Caldesmon 1b (cald1b) in Danio rerio [A0A8M9P6F9]

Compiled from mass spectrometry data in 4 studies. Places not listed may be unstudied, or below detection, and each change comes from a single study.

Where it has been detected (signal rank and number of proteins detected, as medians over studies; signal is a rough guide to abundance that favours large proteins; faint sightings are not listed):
gut [#35 of 480 (1 study)]
larval trunk [#2900 of 5700 (1 study)]
embryo [#3400 of 7700 (1 study)]
atrium [#3200 of 5300 (1 study)]